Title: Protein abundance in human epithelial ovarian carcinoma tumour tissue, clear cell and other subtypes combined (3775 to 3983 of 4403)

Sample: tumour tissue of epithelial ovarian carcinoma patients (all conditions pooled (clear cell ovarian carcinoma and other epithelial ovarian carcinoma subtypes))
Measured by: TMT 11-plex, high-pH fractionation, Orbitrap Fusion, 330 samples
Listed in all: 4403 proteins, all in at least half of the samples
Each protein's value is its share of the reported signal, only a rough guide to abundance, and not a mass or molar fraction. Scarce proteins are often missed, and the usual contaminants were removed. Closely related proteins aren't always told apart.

gene	protein	share (ppm)
TBC1D2	TBC1 domain family member 2A	7.4
RASA1	Ras GTPase-activating protein 1	7.3
UBE4B	Ubiquitin conjugation factor E4 B	7.3
CDR2L	Cerebellar degeneration-related protein 2-like	7.3
REPS1	RalBP1-associated Eps domain-containing protein 1	7.3
H2AC21	Histone H2A type 2-B	7.3
STEAP3	Metalloreductase STEAP3	7.3
RETREG3	Reticulophagy regulator 3	7.3
MFF	Mitochondrial fission factor	7.3
VAV1	Proto-oncogene vav	7.2
ANGPTL2	Angiopoietin-related protein 2	7.2
SYTL1	Synaptotagmin-like protein 1	7.2
TFCP2	Alpha-globin transcription factor CP2	7.2
YTHDF2	YTH domain-containing family protein 2	7.2
OSBPL11	Oxysterol-binding protein-related protein 11	7.2
MFN1	Mitofusin-1	7.2
GOLGA7	Golgin subfamily A member 7	7.2
DDR1	Epithelial discoidin domain-containing receptor 1	7.2
BCR	Breakpoint cluster region protein	7.1
CFL2	Cofilin-2	7.1
TRMT1	tRNA (guanine(26)-N(2))-dimethyltransferase	7.1
CPNE2	Copine-2	7.1
TMCC3	Transmembrane and coiled-coil domain protein 3	7.1
NT5DC2	5'-nucleotidase domain-containing protein 2	7
ZMYM3	Zinc finger MYM-type protein 3	7
TRIM2	Tripartite motif-containing protein 2	7
IGLV8-61	Immunoglobulin lambda variable 8-61	7
GPX7	Glutathione peroxidase 7	7
CDH13	Cadherin-13	7
USP15	Ubiquitin carboxyl-terminal hydrolase 15	7
RGS10	Regulator of G-protein signaling 10	7
CTCF	Transcriptional repressor CTCF	7
STAM2	Signal transducing adapter molecule 2	7
TSR1	Pre-rRNA-processing protein TSR1 homolog	7
C1QTNF5	Complement C1q tumor necrosis factor-related protein 5	7
CLASP1	CLIP-associating protein 1	7
TRMT2A	tRNA (uracil-5-)-methyltransferase homolog A	7
LPGAT1	Acyl-CoA:lysophosphatidylglycerol acyltransferase 1	7
POF1B	Protein POF1B	6.9
CSNK1E	Casein kinase I isoform epsilon	6.9
PLCG1	1-phosphatidylinositol 4,5-bisphosphate phosphodiesterase gamma-1	6.9
IER3IP1	Immediate early response 3-interacting protein 1	6.9
RCOR3	REST corepressor 3	6.9
ATOX1	Copper transport protein ATOX1	6.9
POLR1C	DNA-directed RNA polymerases I and III subunit RPAC1	6.9
DCTN6	Dynactin subunit 6	6.9
ARHGAP25	Rho GTPase-activating protein 25	6.9
NUP62	Nuclear pore glycoprotein p62	6.9
LSM14B	Protein LSM14 homolog B	6.9
EXOSC8	Exosome complex component RRP43	6.9
SELENOP	Selenoprotein P	6.9
SFT2D3	Vesicle transport protein SFT2C	6.9
ATM	Serine-protein kinase ATM	6.8
PIK3C3	Phosphatidylinositol 3-kinase catalytic subunit type 3	6.8
TRIM26	Tripartite motif-containing protein 26	6.8
ATL2	Atlastin-2	6.8
NRP2	Neuropilin-2	6.8
GOLT1B	Vesicle transport protein GOT1B	6.8
ATPAF1	ATP synthase mitochondrial F1 complex assembly factor 1	6.8
TBC1D4	TBC1 domain family member 4	6.7
BID	BH3-interacting domain death agonist	6.7
EXOSC4	Exosome complex component RRP41	6.7
ANG	Angiogenin	6.7
MRPL55	Large ribosomal subunit protein mL55	6.7
MAP7D1	MAP7 domain-containing protein 1	6.7
FGD4	FYVE, RhoGEF and PH domain-containing protein 4	6.7
CFD	Complement factor D	6.7
GAS6	Growth arrest-specific protein 6	6.7
XPNPEP3	Xaa-Pro aminopeptidase 3	6.7
NOL6	Nucleolar protein 6	6.6
SH3KBP1	SH3 domain-containing kinase-binding protein 1	6.6
SLC16A1	Monocarboxylate transporter 1	6.6
ALDH1L1	Cytosolic 10-formyltetrahydrofolate dehydrogenase	6.6
RNF31	E3 ubiquitin-protein ligase RNF31	6.6
SEPTIN6	Septin-6	6.6
EPX	Eosinophil peroxidase	6.6
SHPK	Sedoheptulokinase	6.6
ZCCHC8	Zinc finger CCHC domain-containing protein 8	6.6
THOC5	THO complex subunit 5	6.6
MRPS28	Small ribosomal subunit protein bS1m	6.6
IRF2BP1	Interferon regulatory factor 2-binding protein 1	6.5
ARG2	Arginase-2, mitochondrial	6.5
ATPAF2	ATP synthase mitochondrial F1 complex assembly factor 2	6.5
RAB25	Ras-related protein Rab-25	6.5
SCO1	Protein SCO1 homolog, mitochondrial	6.4
RCOR1	REST corepressor 1	6.4
PLA2G4A	Cytosolic phospholipase A2	6.4
CHMP6	Charged multivesicular body protein 6	6.4
MTPAP	Poly(A) RNA polymerase, mitochondrial	6.4
Q6ZSR9	Uncharacterized protein FLJ45252	6.4
PARP12	Protein mono-ADP-ribosyltransferase PARP12	6.4
TBC1D10B	TBC1 domain family member 10B	6.4
NOC4L	Nucleolar complex protein 4 homolog	6.4
TRMT112	Multifunctional methyltransferase subunit TRM112-like protein	6.4
MAPK13	Mitogen-activated protein kinase 13	6.4
PARD3	Partitioning defective 3 homolog	6.3
INTS11	Integrator complex subunit 11	6.3
PRKD1	Serine/threonine-protein kinase D1	6.3
NOP16	Nucleolar protein 16	6.3
PLEKHA1	Pleckstrin homology domain-containing family A member 1	6.3
SCAF11	Protein SCAF11	6.3
CCNY	Cyclin-Y	6.3
CWC27	Spliceosome-associated protein CWC27 homolog	6.3
ASPSCR1	Tether containing UBX domain for GLUT4	6.3
PSEN1	Presenilin-1	6.2
ATXN2	Ataxin-2	6.2
SIGLEC1	Sialoadhesin	6.2
LYPLAL1	Lysophospholipase-like protein 1	6.2
PM20D2	Xaa-Arg dipeptidase	6.2
MAPK9	Mitogen-activated protein kinase 9	6.2
RAB43	Ras-related protein Rab-43	6.1
TIMM23	Mitochondrial import inner membrane translocase subunit Tim23	6.1
NUDCD3	NudC domain-containing protein 3	6.1
CFHR5	Complement factor H-related protein 5	6.1
MECR	Enoyl-[acyl-carrier-protein] reductase, mitochondrial	6.1
SPECC1	Cytospin-B	6.1
DHX16	Pre-mRNA-splicing factor ATP-dependent RNA helicase DHX16	6.1
MRPL17	Large ribosomal subunit protein bL17m	6
RNF170	E3 ubiquitin-protein ligase RNF170	6
GSTM2	Glutathione S-transferase Mu 2	6
UBQLN2	Ubiquilin-2	6
NT5DC3	5'-nucleotidase domain-containing protein 3	6
GATD1	Glutamine amidotransferase-like class 1 domain-containing protein 1	6
RELCH	RAB11-binding protein RELCH	6
TRUB1	Pseudouridylate synthase TRUB1	6
VPS26C	Vacuolar protein sorting-associated protein 26C	6
AKT1S1	Proline-rich AKT1 substrate 1	6
PTBP3	Polypyrimidine tract-binding protein 3	5.9
TRAPPC3	Trafficking protein particle complex subunit 3	5.9
VANGL1	Vang-like protein 1	5.9
RETN	Resistin	5.9
GSDME	Gasdermin-E	5.9
UBE2D1	Ubiquitin-conjugating enzyme E2 D1	5.9
COQ9	Ubiquinone biosynthesis protein COQ9, mitochondrial	5.9
DNAJC2	DnaJ homolog subfamily C member 2	5.8
GGT5	Glutathione hydrolase 5 proenzyme	5.8
SEMA4B	Semaphorin-4B	5.8
NPR1	Atrial natriuretic peptide receptor 1	5.8
SNX4	Sorting nexin-4	5.8
SETD1A	Histone-lysine N-methyltransferase SETD1A	5.8
CAMK2G	Calcium/calmodulin-dependent protein kinase type II subunit gamma	5.8
DRAP1	Dr1-associated corepressor	5.8
OGDHL	2-oxoglutarate dehydrogenase-like, mitochondrial	5.8
RRP15	RRP15-like protein	5.8
PTX3	Pentraxin-related protein PTX3	5.8
SSU72	RNA polymerase II subunit A C-terminal domain phosphatase SSU72	5.8
MCMBP	Mini-chromosome maintenance complex-binding protein	5.7
POFUT2	GDP-fucose protein O-fucosyltransferase 2	5.7
MT-ND4	NADH-ubiquinone oxidoreductase chain 4	5.7
PUDP	Pseudouridine-5'-phosphatase	5.7
DHODH	Dihydroorotate dehydrogenase (quinone), mitochondrial	5.7
SCLY	Selenocysteine lyase	5.7
HSD11B2	11-beta-hydroxysteroid dehydrogenase type 2	5.7
COX7A2L	Cytochrome c oxidase subunit 7A2-like, mitochondrial	5.7
SNAPIN	SNARE-associated protein Snapin	5.6
PHKB	Phosphorylase b kinase regulatory subunit beta	5.6
IGFBP1	Insulin-like growth factor-binding protein 1	5.6
DECR2	Peroxisomal 2,4-dienoyl-CoA reductase [(3E)-enoyl-CoA-producing]	5.6
DHX38	Pre-mRNA-splicing factor ATP-dependent RNA helicase PRP16	5.6
KIF11	Kinesin-like protein KIF11	5.5
PRKAB1	5'-AMP-activated protein kinase subunit beta-1	5.5
ARFRP1	ADP-ribosylation factor-related protein 1	5.5
RRP1B	Ribosomal RNA processing protein 1 homolog B	5.5
MYCBP	c-Myc-binding protein	5.5
RBM3	RNA-binding protein 3	5.5
DIAPH2	Protein diaphanous homolog 2	5.5
TBC1D24	TBC1 domain family member 24	5.5
ACTBL2	Beta-actin-like protein 2	5.5
TRMT6	tRNA (adenine(58)-N(1))-methyltransferase non-catalytic subunit TRM6	5.5
PREX1	Phosphatidylinositol 3,4,5-trisphosphate-dependent Rac exchanger 1 protein	5.5
ECHDC3	Enoyl-CoA hydratase domain-containing protein 3, mitochondrial	5.5
ATP2A3	Sarcoplasmic/endoplasmic reticulum calcium ATPase 3	5.5
FMNL1	Formin-like protein 1	5.5
GALNS	N-acetylgalactosamine-6-sulfatase	5.5
TRAPPC11	Trafficking protein particle complex subunit 11	5.5
INTS3	Integrator complex subunit 3	5.5
NCOR2	Nuclear receptor corepressor 2	5.4
SRPK1	SRSF protein kinase 1	5.4
SLC39A14	Metal cation symporter ZIP14	5.4
MRPS18B	Small ribosomal subunit protein mS40	5.4
SMC4	Structural maintenance of chromosomes protein 4	5.4
PLEKHF2	Pleckstrin homology domain-containing family F member 2	5.4
PDLIM4	PDZ and LIM domain protein 4	5.4
VIRMA	Protein virilizer homolog	5.4
ITGB6	Integrin beta-6	5.4
EGFL7	Epidermal growth factor-like protein 7	5.4
HOOK2	Protein Hook homolog 2	5.4
PPP1R10	Serine/threonine-protein phosphatase 1 regulatory subunit 10	5.4
MECOM	Histone-lysine N-methyltransferase MECOM	5.4
ATG16L1	Autophagy-related protein 16-1	5.4
CNOT9	CCR4-NOT transcription complex subunit 9	5.4
FARP2	FERM, ARHGEF and pleckstrin domain-containing protein 2	5.4
COMMD8	COMM domain-containing protein 8	5.3
C11orf68	UPF0696 protein C11orf68	5.3
ZZEF1	Zinc finger ZZ-type and EF-hand domain-containing protein 1	5.3
MINPP1	Multiple inositol polyphosphate phosphatase 1	5.3
MRPS17	Small ribosomal subunit protein uS17m	5.3
TMEM41A	Transmembrane protein 41A	5.3
PTPRA	Receptor-type tyrosine-protein phosphatase alpha	5.3
C2CD5	C2 domain-containing protein 5	5.3
EPB41	Protein 4.1	5.3
HELZ2	3'-5' exoribonuclease HELZ2	5.3
ZNF428	Zinc finger protein 428	5.3
THOC1	THO complex subunit 1	5.3
ATG4B	Cysteine protease ATG4B	5.2
CELSR1	Cadherin EGF LAG seven-pass G-type receptor 1	5.2
PAK1IP1	p21-activated protein kinase-interacting protein 1	5.2
PPP2R5A	Serine/threonine-protein phosphatase 2A 56 kDa regulatory subunit alpha isoform	5.2
MIEN1	Migration and invasion enhancer 1	5.2